Title: Proteins co-purifying with GFP-tagged WDR34 versus GFP alone in human RPE1 cells

WDR34 (DYNC2I2) is an intermediate chain of dynein-2, the motor that carries intraflagellar transport trains from the tip of the primary cilium back to its base. Human RPE1 cells lacking WDR34 were made to stably express GFP-tagged wild-type WDR34 or GFP alone. Proteins were crosslinked in living cells with the cleavable crosslinker DSP before capture on anti-GFP beads, so that weak or transient partners are also retained.

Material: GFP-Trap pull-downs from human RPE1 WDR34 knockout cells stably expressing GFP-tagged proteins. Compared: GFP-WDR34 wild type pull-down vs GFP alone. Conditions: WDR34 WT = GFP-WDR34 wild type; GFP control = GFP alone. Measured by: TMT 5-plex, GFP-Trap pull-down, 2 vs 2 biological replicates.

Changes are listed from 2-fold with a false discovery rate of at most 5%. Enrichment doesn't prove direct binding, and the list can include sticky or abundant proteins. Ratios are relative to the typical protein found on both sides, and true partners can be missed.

Of 1747 proteins tested, 92 were enriched.

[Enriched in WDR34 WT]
• DYNLRB1: 31x, 2/2 agree
• DYNLL2: 20x, 2/2 agree
• SETDB1: 9.4x, 2/2 agree
• DYNC2I1: 8.2x, 2/2 agree
• DYNC2I2: 6.4x, 2/2 agree
• UBL4A: 6.1x, 2/2 agree
• DYNLT2B: 5.7x, 2/2 agree
• CEP192: 4.9x, 2/2 agree
• DNAJA2: 4.8x, 2/2 agree
• TSC22D1: 4.7x, 2/2 agree
• DYNC2LI1: 4.6x, 2/2 agree
• DNAJA1: 4.4x, 2/2 agree
• EL52: 4.3x, 2/2 agree
• NUDCD3: 4.2x, 2/2 agree
• GET3: 4.1x, 2/2 agree
• BAG6: 4x, 2/2 agree
• NUDC: 3.9x, 2/2 agree
• A8K690 (cDNA FLJ76863, highly similar to Homo sapiens stress-induced-phosphoprotein 1 (Hsp70/Hsp90-organizing protein) (STIP1), mRNA): 3.8x, 2/2 agree
• B3KN59 (cDNA FLJ13673 fis, clone PLACE1011858, highly similar to BAG family molecular chaperone regulator 2): 3.7x, 2/2 agree
• AIP: 3.6x, 2/2 agree
• NOL11: 3.6x, 2/2 agree
• GET4: 3.6x, 2/2 agree
• HSP90AB1: 3.5x, 2/2 agree
• HEL-S-72p: 3.5x, 2/2 agree
• MAGED1: 3.3x, 2/2 agree
• DNCL1: 3.3x, 2/2 agree
• NDUFA4: 3.2x, 2/2 agree
• DYNLT1: 3.2x, 2/2 agree
• GPN1: 3.2x, 2/2 agree
• RUVBL1: 3.2x, 2/2 agree
• SQSTM1: 3x, 2/2 agree
• KIFBP: 3x, 2/2 agree
• ANKMY2: 3x, 2/2 agree
• SUGT1: 3x, 2/2 agree
• DNAJB11: 2.9x, 2/2 agree
• ST13: 2.9x, 2/2 agree
• SECISBP2L: 2.9x, 2/2 agree
• RPS27L: 2.9x, 2/2 agree
• CDC37: 2.9x, 2/2 agree
• CACYBP: 2.8x, 2/2 agree
• NRBP1: 2.8x, 2/2 agree
• PFDN4: 2.8x, 2/2 agree
• CPEB4: 2.8x, 2/2 agree
• Q13649 (Threonine, tyrosine phosphatase): 2.8x, 2/2 agree
• E5KT65 (DNA-directed RNA polymerase II subunit E): 2.8x, 2/2 agree
• SMTN: 2.7x, 2/2 agree
• RUVBL2: 2.7x, 2/2 agree
• KCMF1: 2.7x, 2/2 agree
• FKBP4: 2.7x, 2/2 agree
• RPAP3: 2.6x, 2/2 agree
• UBR4: 2.6x, 2/2 agree
• HAUS8: 2.5x, 2/2 agree
• HSPA1B: 2.5x, 2/2 agree
• TUBA1C: 2.5x, 2/2 agree
• HEL-S-100n: 2.4x, 2/2 agree
• CCT6A: 2.4x, 2/2 agree
• CCT4: 2.4x, 2/2 agree
• PFDN5: 2.4x, 2/2 agree
• TUBA4A: 2.4x, 2/2 agree
• HEL-S-69: 2.3x, 2/2 agree
• PFDN1: 2.3x, 2/2 agree
• HSPA4: 2.3x, 2/2 agree
• A0A140VJS3 (Testicular tissue protein Li 149): 2.3x, 2/2 agree
• Q53HV2 (T-complex protein 1 subunit eta): 2.2x, 2/2 agree
• RPL23: 2.2x, 2/2 agree
• Q59H77 (T-complex protein 1 subunit gamma): 2.2x, 2/2 agree
• SEC16A: 2.2x, 2/2 agree
• ARHGEF28: 2.2x, 2/2 agree
• NR3C1: 2.2x, 2/2 agree
• DNAJB1: 2.2x, 2/2 agree
• PSMC6: 2.2x, 2/2 agree
• UBAP2L: 2.2x, 2/2 agree
• FKBP5: 2.2x, 2/2 agree
• DNAJB12: 2.2x, 2/2 agree
• CCT8: 2.2x, 2/2 agree
• TCP1: 2.1x, 2/2 agree
• SGTA: 2.1x, 2/2 agree
• PSMD11: 2.1x, 2/2 agree
• HZGJ: 2.1x, 2/2 agree
• UNC45A: 2.1x, 2/2 agree
• SLC25A5: 2.1x, 2/2 agree
• HAUS6: 2.1x, 2/2 agree
• FLJ20643: 2.1x, 2/2 agree
• PPP6C: 2.1x, 2/2 agree
• DYNC1I2: 2.1x, 2/2 agree
• PRKAR1A: 2.1x, 2/2 agree
• PSMC3: 2x, 2/2 agree
• ATXN2: 2x, 2/2 agree
• ZSWIM8: 2x, 2/2 agree
• CEP55: 2x, 2/2 agree
• E5KN59 (Peptidyl-prolyl cis-trans isomerase D): 2x, 2/2 agree
• TUBB: 2x, 2/2 agree

The most enriched partners are dynein-2 components: the other intermediate chain WDR60 (DYNC2I1), the light intermediate chain DYNC2LI1, the dynein-2-specific light chain DYNLT2B, and the light chains shared with dynein-1 (DYNLRB1, DYNLL1/2, DYNLT1). WDR34 itself is the bait. HSP90 with its co-chaperones, NUDC proteins, and the BAG6–GET4–UBL4A complex that handles newly made or misfolded proteins are also enriched, which may partly reflect the over-expressed fusion protein.